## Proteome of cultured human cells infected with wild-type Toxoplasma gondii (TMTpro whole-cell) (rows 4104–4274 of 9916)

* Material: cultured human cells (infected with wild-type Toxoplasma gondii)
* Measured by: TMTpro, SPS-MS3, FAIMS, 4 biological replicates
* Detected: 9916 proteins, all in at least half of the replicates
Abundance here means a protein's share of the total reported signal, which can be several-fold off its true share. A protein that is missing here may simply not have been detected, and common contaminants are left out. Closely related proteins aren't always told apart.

| rank | symbol | name | matched species | abundance (ppm) |
| --- | --- | --- | --- | --- |
| 4104 | TGGT1_219250 | Acetyltransferase, GNAT family protein | Toxoplasma gondii | 33 |
| 4105 | ACTR1A | Alpha-centractin | Homo sapiens | 33 |
| 4106 | TAF6 | Transcription initiation factor TFIID subunit 6 | Homo sapiens | 33 |
| 4107 | TGGT1_411470 | Putative transmembrane protein | Toxoplasma gondii | 33 |
| 4108 | TRIM26 | Tripartite motif-containing protein 26 | Homo sapiens | 33 |
| 4109 | TGGT1_258380 | Elongation factor p (Ef-p) kow family domain-containing protein | Toxoplasma gondii | 33 |
| 4110 | TGGT1_313980 | Putative ribosome biogenesis protein nep1 | Toxoplasma gondii | 33 |
| 4111 | TGGT1_214620 | Putative hypoxia-inducible factor prolyl hydroxylase (Phd2) | Toxoplasma gondii | 33 |
| 4112 | PRKRA | Interferon-inducible double-stranded RNA-dependent protein kinase activator A | Homo sapiens | 33 |
| 4113 | TGGT1_307830 | Uncharacterized protein | Toxoplasma gondii | 33 |
| 4114 | NFIC | Nuclear factor 1 C-type | Homo sapiens | 33 |
| 4115 | GFPT1 | Glutamine--fructose-6-phosphate aminotransferase [isomerizing] 1 | Homo sapiens | 33 |
| 4116 | LARP4B | La-related protein 4B | Homo sapiens | 33 |
| 4117 | TGGT1_290170 | Serine/threonine-protein phosphatase | Toxoplasma gondii | 33 |
| 4118 | TGGT1_270530 | Ubiquitin fusion degradation protein UFD1CY | Toxoplasma gondii | 33 |
| 4119 | TES | Testin | Homo sapiens | 33 |
| 4120 | TGGT1_258100 | TPR repeat region protein | Toxoplasma gondii | 33 |
| 4121 | TGGT1_202610 | Protein phosphatase 2C domain-containing protein | Toxoplasma gondii | 33 |
| 4122 | SNX12 | Sorting nexin-12 | Homo sapiens | 33 |
| 4123 | MAP2K2 | Dual specificity mitogen-activated protein kinase kinase 2 | Homo sapiens | 33 |
| 4124 | ARPC5 | Actin-related protein 2/3 complex subunit 5 | Homo sapiens | 33 |
| 4125 | TGGT1_201520 | Protein phosphatase 2C domain-containing protein | Toxoplasma gondii | 33 |
| 4126 | TGGT1_249320 | Flavodoxin domain-containing protein | Toxoplasma gondii | 33 |
| 4127 | NEPRO | Nucleolus and neural progenitor protein | Homo sapiens | 33 |
| 4128 | EP300 | Histone acetyltransferase p300 | Homo sapiens | 33 |
| 4129 | RAD18 | E3 ubiquitin-protein ligase RAD18 | Homo sapiens | 33 |
| 4130 | CUL3 | Cullin-3 | Homo sapiens | 33 |
| 4131 | TGGT1_217560 | DNA-directed RNA polymerases I, II, and III subunit RPABC5 | Toxoplasma gondii | 33 |
| 4132 | TGGT1_264190 | TRUD domain-containing protein | Toxoplasma gondii | 33 |
| 4133 | TGGT1_311210 | Transmembrane protein | Toxoplasma gondii | 33 |
| 4134 | NCOA6 | Nuclear receptor coactivator 6 | Homo sapiens | 33 |
| 4135 | PSMB6 | Proteasome subunit beta type-6 | Homo sapiens | 33 |
| 4136 | TAF10 | Transcription initiation factor TFIID subunit 10 | Homo sapiens | 33 |
| 4137 | CAMK2D | Calcium/calmodulin-dependent protein kinase type II subunit delta | Homo sapiens | 33 |
| 4138 | CKAP2 | Cytoskeleton-associated protein 2 | Homo sapiens | 33 |
| 4139 | TGGT1_239930 | Putative beta-catenin family protein 1 | Toxoplasma gondii | 33 |
| 4140 | PDXDC1 | Pyridoxal-dependent decarboxylase domain-containing protein 1 | Homo sapiens | 33 |
| 4141 | TGGT1_319910 | WD domain, G-beta repeat-containing protein | Toxoplasma gondii | 33 |
| 4142 | CDK12 | Cyclin-dependent kinase 12 | Homo sapiens | 32 |
| 4143 | HTRA2 | Serine protease HTRA2, mitochondrial | Homo sapiens | 32 |
| 4144 | TGGT1_236890 | Transmembrane protein | Toxoplasma gondii | 32 |
| 4145 | RNASEH2B | Ribonuclease H2 subunit B | Homo sapiens | 32 |
| 4146 | DLG1 | Disks large homolog 1 | Homo sapiens | 32 |
| 4147 | RDX | Radixin | Homo sapiens | 32 |
| 4148 | TGGT1_262880 | Transmembrane protein | Toxoplasma gondii | 32 |
| 4149 | TGGT1_232020 | Transmembrane protein | Toxoplasma gondii | 32 |
| 4150 | MED8 | Mediator of RNA polymerase II transcription subunit 8 | Homo sapiens | 32 |
| 4151 | PDZD11 | PDZ domain-containing protein 11 | Homo sapiens | 32 |
| 4152 | ZMYND11 | Zinc finger MYND domain-containing protein 11 | Homo sapiens | 32 |
| 4153 | DNAJC1 | DnaJ homolog subfamily C member 1 | Homo sapiens | 32 |
| 4154 | TMEM70 | Transmembrane protein 70, mitochondrial | Homo sapiens | 32 |
| 4155 | RNH1 | Ribonuclease inhibitor | Homo sapiens | 32 |
| 4156 | TOMM22 | Mitochondrial import receptor subunit TOM22 homolog | Homo sapiens | 32 |
| 4157 | TGGT1_319570 | WD domain, G-beta repeat-containing protein | Toxoplasma gondii | 32 |
| 4158 | FARSA | Phenylalanine--tRNA ligase alpha subunit | Homo sapiens | 32 |
| 4159 | MAP1S | Microtubule-associated protein 1S | Homo sapiens | 32 |
| 4160 | SOD2 | Superoxide dismutase [Mn], mitochondrial | Homo sapiens | 32 |
| 4161 | TGGT1_224200 | tRNA pseudouridine synthase | Toxoplasma gondii | 32 |
| 4162 | MTO1 | 5-taurinomethyluridine-[tRNA] synthase subunit MTO1, mitochondrial | Homo sapiens | 32 |
| 4163 | GRWD1 | Glutamate-rich WD repeat-containing protein 1 | Homo sapiens | 32 |
| 4164 | TGGT1_278490 | Zn-finger, RING domain containing protein | Toxoplasma gondii | 32 |
| 4165 | NDUFB6 | NADH dehydrogenase [ubiquinone] 1 beta subcomplex subunit 6 | Homo sapiens | 32 |
| 4166 | RSBN1L | Lysine-specific demethylase RSBN1L | Homo sapiens | 32 |
| 4167 | B3GAT3 | Galactosylgalactosylxylosylprotein 3-beta-glucuronosyltransferase 3 | Homo sapiens | 32 |
| 4168 | TGGT1_254000 | Uncharacterized protein | Toxoplasma gondii | 32 |
| 4169 | THOC7 | THO complex subunit 7 | Homo sapiens | 32 |
| 4170 | TAX1BP1 | Tax1-binding protein 1 | Homo sapiens | 32 |
| 4171 | ADPGK | ADP-dependent glucokinase | Homo sapiens | 32 |
| 4172 | NELFCD | Negative elongation factor C/D | Homo sapiens | 32 |
| 4173 | TOMM34 | Mitochondrial import receptor subunit TOM34 | Homo sapiens | 32 |
| 4174 | MNAT1 | CDK-activating kinase assembly factor MAT1 | Homo sapiens | 32 |
| 4175 | DHX33 | ATP-dependent RNA helicase DHX33 | Homo sapiens | 32 |
| 4176 | TGGT1_239070 | C2H2-type domain-containing protein | Toxoplasma gondii | 32 |
| 4177 | CEP170 | Centrosomal protein of 170 kDa | Homo sapiens | 32 |
| 4178 | TAF1/TAF1L | Transcription initiation factor TFIID subunit 1 | Homo sapiens | 32 |
| 4179 | TGGT1_261540 | DNA-directed RNA polymerase I RPAC2 | Toxoplasma gondii | 32 |
| 4180 | WFS1 | Wolframin | Homo sapiens | 32 |
| 4181 | MCTS1 | Malignant T-cell-amplified sequence 1 | Homo sapiens | 32 |
| 4182 | TGGT1_297720 | Trehalose-phosphatase | Toxoplasma gondii | 32 |
| 4183 | TGGT1_299670 | Uncharacterized protein | Toxoplasma gondii | 32 |
| 4184 | TGGT1_271390 | Utp11 | Toxoplasma gondii | 32 |
| 4185 | GTPBP6 | Putative GTP-binding protein 6 | Homo sapiens | 32 |
| 4186 | GDAP1 | Ganglioside-induced differentiation-associated protein 1 | Homo sapiens | 32 |
| 4187 | TGGT1_309250 | AT hook motif-containing protein | Toxoplasma gondii | 32 |
| 4188 | TGGT1_308580 | Lon protease homolog | Toxoplasma gondii | 32 |
| 4189 | SLC4A2 | Anion exchange protein 2 | Homo sapiens | 32 |
| 4190 | KPNA4 | Importin subunit alpha-3 | Homo sapiens | 32 |
| 4191 | TGGT1_271350 | Bifunctional protein FolC subfamily protein | Toxoplasma gondii | 32 |
| 4192 | MBD4 | Methyl-CpG-binding domain protein 4 | Homo sapiens | 32 |
| 4193 | TXNDC17 | Thioredoxin domain-containing protein 17 | Homo sapiens | 32 |
| 4194 | TGGT1_222910 | Serine/threonine-protein phosphatase PGAM5, mitochondrial | Toxoplasma gondii | 32 |
| 4195 | PIR | Pirin | Homo sapiens | 32 |
| 4196 | PPP1R2/PPP1R2B | Protein phosphatase inhibitor 2 | Homo sapiens | 32 |
| 4197 | TGGT1_213010 | Uncharacterized protein | Toxoplasma gondii | 32 |
| 4198 | TGGT1_203750 | N-acetyltransferase B complex (NatB) non catalytic subunit | Toxoplasma gondii | 32 |
| 4199 | TGGT1_301410 | ENTH domain-containing protein | Toxoplasma gondii | 32 |
| 4200 | TGGT1_315930 | Putative integral membrane protein, DUF56 family protein | Toxoplasma gondii | 32 |
| 4201 | TERF2 | Telomeric repeat-binding factor 2 | Homo sapiens | 32 |
| 4202 | TM9SF3 | Transmembrane 9 superfamily member 3 | Homo sapiens | 32 |
| 4203 | TGGT1_208970 | RNA recognition motif-containing protein | Toxoplasma gondii | 32 |
| 4204 | AP3D1 | AP-3 complex subunit delta-1 | Homo sapiens | 32 |
| 4205 | TMTC3 | Protein O-mannosyl-transferase TMTC3 | Homo sapiens | 32 |
| 4206 | TGGT1_224110 | Putative adhesion regulating molecule region protein | Toxoplasma gondii | 32 |
| 4207 | APTX | Aprataxin | Homo sapiens | 32 |
| 4208 | SRBD1 | S1 RNA-binding domain-containing protein 1 | Homo sapiens | 31 |
| 4209 | FDPS | Farnesyl pyrophosphate synthase | Homo sapiens | 31 |
| 4210 | EIF3J | Eukaryotic translation initiation factor 3 subunit J | Homo sapiens | 31 |
| 4211 | TGGT1_216560 | Ribosomal RNA-processing protein 8 | Toxoplasma gondii | 31 |
| 4212 | INTS6 | Integrator complex subunit 6 | Homo sapiens | 31 |
| 4213 | FAHD1 | Oxaloacetate tautomerase FAHD1, mitochondrial | Homo sapiens | 31 |
| 4214 | TGGT1_263840 | Uncharacterized protein | Toxoplasma gondii | 31 |
| 4215 | TGGT1_271360 | Uncharacterized protein | Toxoplasma gondii | 31 |
| 4216 | STAU2 | Double-stranded RNA-binding protein Staufen homolog 2 | Homo sapiens | 31 |
| 4217 | TGGT1_258826 | Thioredoxin domain-containing protein | Toxoplasma gondii | 31 |
| 4218 | PINX1 | PIN2/TERF1-interacting telomerase inhibitor 1 | Homo sapiens | 31 |
| 4219 | UBE2N | Ubiquitin-conjugating enzyme E2 N | Homo sapiens | 31 |
| 4220 | NDUFA12 | NADH dehydrogenase [ubiquinone] 1 alpha subcomplex subunit 12 | Homo sapiens | 31 |
| 4221 | STAG1 | Cohesin subunit SA-1 | Homo sapiens | 31 |
| 4222 | TGGT1_272600 | Adaptin c-terminal domain-containing protein | Toxoplasma gondii | 31 |
| 4223 | ZNF148 | Zinc finger protein 148 | Homo sapiens | 31 |
| 4224 | NIBAN2 | Protein Niban 2 | Homo sapiens | 31 |
| 4225 | EED | Polycomb protein EED | Homo sapiens | 31 |
| 4226 | TGGT1_264650 | Phosphoacetylglucosamine mutase | Toxoplasma gondii | 31 |
| 4227 | TGGT1_313860 | Regulator of chromosome condensation (RCC1) repeat-containing protein | Toxoplasma gondii | 31 |
| 4228 | TGGT1_203320 | E3 ubiquitin-protein ligase | Toxoplasma gondii | 31 |
| 4229 | SBDS | Ribosome maturation protein SBDS | Homo sapiens | 31 |
| 4230 | CHMP1A | Charged multivesicular body protein 1a | Homo sapiens | 31 |
| 4231 | UIMC1 | BRCA1-A complex subunit RAP80 | Homo sapiens | 31 |
| 4232 | SPDL1 | Protein Spindly | Homo sapiens | 31 |
| 4233 | TGGT1_294890 | Uncharacterized protein | Toxoplasma gondii | 31 |
| 4234 | CHCHD5 | Coiled-coil-helix-coiled-coil-helix domain-containing protein 5 | Homo sapiens | 31 |
| 4235 | TPD52 | Tumor protein D52 | Homo sapiens | 31 |
| 4236 | PRORP | Mitochondrial ribonuclease P catalytic subunit | Homo sapiens | 31 |
| 4237 | ZNF512 | Zinc finger protein 512 | Homo sapiens | 31 |
| 4238 | POLD1 | DNA polymerase delta catalytic subunit | Homo sapiens | 31 |
| 4239 | FADS1 | Acyl-CoA (8-3)-desaturase | Homo sapiens | 31 |
| 4240 | TGGT1_321570 | Beta-hydroxyacyl-acyl carrier protein dehydratase (FABZ) | Toxoplasma gondii | 31 |
| 4241 | KIF11 | Kinesin-like protein KIF11 | Homo sapiens | 31 |
| 4242 | TGGT1_297520 | Proteophosphoglycan PPG1 | Toxoplasma gondii | 31 |
| 4243 | CENPB | Major centromere autoantigen B | Homo sapiens | 31 |
| 4244 | TRAF2 | TNF receptor-associated factor 2 | Homo sapiens | 31 |
| 4245 | TGGT1_258480 | BRCT domain-containing protein | Toxoplasma gondii | 31 |
| 4246 | TGGT1_244290 | Adapter-related protein | Toxoplasma gondii | 31 |
| 4247 | NKTR | NK-tumor recognition protein | Homo sapiens | 31 |
| 4248 | VPS45 | Vacuolar protein sorting-associated protein 45 | Homo sapiens | 31 |
| 4249 | GINS4 | DNA replication complex GINS protein SLD5 | Homo sapiens | 31 |
| 4250 | GCSH | Glycine cleavage system H protein, mitochondrial | Homo sapiens | 31 |
| 4251 | SCAMP1 | Secretory carrier-associated membrane protein 1 | Homo sapiens | 31 |
| 4252 | TGGT1_268840 | Putative N6-adenosine-methyltransferase | Toxoplasma gondii | 31 |
| 4253 | TGGT1_246090 | ubiquitinyl hydrolase 1 | Toxoplasma gondii | 31 |
| 4254 | TGGT1_264860 | E3 ubiquitin-protein ligase listerin | Toxoplasma gondii | 31 |
| 4255 | CRIM1 | Cysteine-rich motor neuron 1 protein | Homo sapiens | 31 |
| 4256 | TGGT1_310930 | Uncharacterized protein | Toxoplasma gondii | 31 |
| 4257 | PHRF1 | PHD and RING finger domain-containing protein 1 | Homo sapiens | 31 |
| 4258 | EHD2 | EH domain-containing protein 2 | Homo sapiens | 31 |
| 4259 | USP48 | Ubiquitin carboxyl-terminal hydrolase 48 | Homo sapiens | 31 |
| 4260 | TGGT1_270140 | Putative splicing factor DIM1 | Toxoplasma gondii | 31 |
| 4261 | SLC4A1AP | Kanadaptin | Homo sapiens | 31 |
| 4262 | ARHGEF2 | Rho guanine nucleotide exchange factor 2 | Homo sapiens | 31 |
| 4263 | TGGT1_257470 | Myosin J | Toxoplasma gondii | 31 |
| 4264 | MORF4L2 | Mortality factor 4-like protein 2 | Homo sapiens | 31 |
| 4265 | CNBP | CCHC-type zinc finger nucleic acid binding protein | Homo sapiens | 31 |
| 4266 | TGGT1_244210 | RNA polymerase-associated protein RTF1 | Toxoplasma gondii | 31 |
| 4267 | TGGT1_297760 | Uncharacterized protein | Toxoplasma gondii | 31 |
| 4268 | TGGT1_230880 | Glutamic acid-rich protein | Toxoplasma gondii | 31 |
| 4269 | TGGT1_318760 | SF-assemblin | Toxoplasma gondii | 31 |
| 4270 | SRA1 | Steroid receptor RNA activator 1 | Homo sapiens | 31 |
| 4271 | SDCBP | Syntenin-1 | Homo sapiens | 31 |
| 4272 | HDHD5 | Haloacid dehalogenase-like hydrolase domain-containing 5 | Homo sapiens | 31 |
| 4273 | TFCP2 | Alpha-globin transcription factor CP2 | Homo sapiens | 31 |
| 4274 | NDUFAB1 | Acyl carrier protein, mitochondrial | Homo sapiens | 31 |